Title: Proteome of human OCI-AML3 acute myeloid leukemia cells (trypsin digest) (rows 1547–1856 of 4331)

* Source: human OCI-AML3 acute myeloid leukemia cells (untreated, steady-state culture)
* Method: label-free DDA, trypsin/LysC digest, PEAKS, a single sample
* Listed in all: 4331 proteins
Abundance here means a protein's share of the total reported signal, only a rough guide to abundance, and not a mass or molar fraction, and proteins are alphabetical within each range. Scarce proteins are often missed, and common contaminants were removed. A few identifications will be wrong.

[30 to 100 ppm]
AAK1; AAMDC; ABCD1; ABCD3; ABHD14B; ACAA1; ACP1; ADAM10.
ADAP1; ADAR; AGAP3; AK3; AK4; AKAP1; ALAD; ALDH16A1.
ALDH1B1; AMPD2; ANAPC1; ANXA6; AP2S1; ARCN1; ARHGAP15; ARMC6.
ARRB2; ATAD1; ATAD2; ATG3; ATP6V1C1; ATP6V1G1; ATXN2; BCAS2.
BIRC6; BLVRA; BRD3; BRI3BP; BRIX1; CBFB; CCDC25; CD2BP2.
CD300LF; CD47; CD99L2; CDKN2C; CEBPD; CENPF; CISD2; CIT.
CLPB; CNOT2; CNOT9; COPS6; CPSF7; CTBP1; CUL4B; CYBA.
DCAF13; DCTD; DCXR; DDX20; DDX24; DDX51; DDX52; DENND10.
DHX29; DHX36; DNAJC3; DTX3L; EED; EIF2B1; EIF2B5; ELAC2.
ELP1; ENG; EPS15; ERI3; EXOC4; EXOSC1; EXOSC4; EXOSC7.
EXOSC8; FCER1G; FCGR2A; FECH; FGD3; FKBP5; FXR2; GABPA.
GALM; GAPDH; GGH; GINS4; GLB1; GMPPB; GMPR2; GPHN.
GRSF1; GTF2F1; GTF3C5; GTSF1; GYS1; H2AC21; H3C1; HCCS.
HDLBP; HEXB; HNRNPH2; HVCN1; IDH3G; IFIT3; ILKAP; INPP5B.
INSR; INTS3; IRF8; KIAA1143; KIF11; KIF2C; KPNA6; LAMP1.
LEMD3; LIN7C; LLPH; LRRC40; LUC7L; LYPLA2; MAK16; MCEMP1.
MCTS1; MECR; MGMT; MKI67; MMTAG2; MORF4L1; MPDU1; MRPL15.
MRPL38; MRPL40; MRPL41; MRPL46; MRPL50; MRPS16; MRPS18A; MRPS30.
MRPS5; MSH2; MTA1; MYG1; NBN; NCAPH; NDUFA2; NDUFA7.
NDUFB3; NDUFB4; NMD3; NME3; NOC3L; NOC4L; NOM1; NPC2.
NSUN2; NT5C; NT5DC1; NUDT16L1; NUP160; NUP35; NUP37; NXF1.
OGA; OSBPL8; OSTC; OTUD6B; OTULIN; OXA1L; P3H1; PACS1.
PAFAH1B2; PAFAH1B3; PALS2; PARN; PCF11; PCID2; PDCD10; PDCL3.
PDHX; PEX14; PGP; PLA2G4A; PLSCR1; PMVK; POGZ; POLD3.
POLR1G; PPIL3; PPM1F; PPP1CC; PPP4C; PPP6C; PPT1; PPWD1.
PRIM1; PRKRA; PRPS1; PRPSAP2; PTER; PTGFRN; PTPN12; PTPRJ.
PUM1; PURA; PVR; PYCR1; QDPR; RAB32; RAB8B; RAE1.
RB1; RBBP7; RBM12B; RBX1; RFC5; RHOT2; RNASEH2C; RNF114.
RPP30; RPS6KA3; RPS6KB1; RRM2; S100A4; SAMD9; SAP130; SAP30BP.
SCAF11; SCAF4; SCARB2; SEC31A; SELENOF; SETD3; SHC1; SHOC2.
SIN3A; SKIC8; SLC25A19; SLC2A1; SLC30A1; SLC43A3; SMG8; SMU1.
SNW1; SNX27; SPCS2; SRGAP2; SSR1; SSU72; STAG2; STOM.
STT3B; SUCLA2; SUCLG1; SURF4; SURF6; SYPL1; TARS2; TBC1D15.
TECR; TESC; THOC6; THOC7; THYN1; TMED4; TMOD3; TNS3.
TOMM34; TOMM40; TOR1AIP2; TP53RK; TPM4; TRAPPC3; TRIM22; TRIP13.
TRMT2A; TRMT6; TRPV2; TUBA1C; UBE2Q1; UBE3A; UBE3C; UBXN4.
UFD1; UTP11; UTP15; VAPA; VAPB; VAT1L; VPS26B; VPS4A.
VSIR; WASHC5; WBP2; WDHD1; WDR18; WDR70; WDR74; YKT6.
YY1; ZC3HAV1L; ZNF516; ZNF706; ZNF787; ZW10.